== Bacillus subtilis resB Cytochrome c biogenesis protein ResB ==

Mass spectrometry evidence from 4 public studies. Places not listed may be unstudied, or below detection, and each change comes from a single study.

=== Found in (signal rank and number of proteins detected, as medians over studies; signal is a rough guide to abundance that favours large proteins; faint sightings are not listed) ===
cultured cells | rank 1100 of 1900 (2 studies, 870 to 1300)
spores | rank 1100 of 1800 (1 study)
pellicle biofilm | rank 1700 of 2500 (1 study)

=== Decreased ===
15 min at 54 °C vs before heat shock, wild type, in Bacillus subtilis cultures grown in LB medium at 37 °C: 2.8× (n=3)
20 h vs 8 h of biofilm growth, in pellicle biofilm of Bacillus subtilis NCIB 3610: 3.4× (n=3)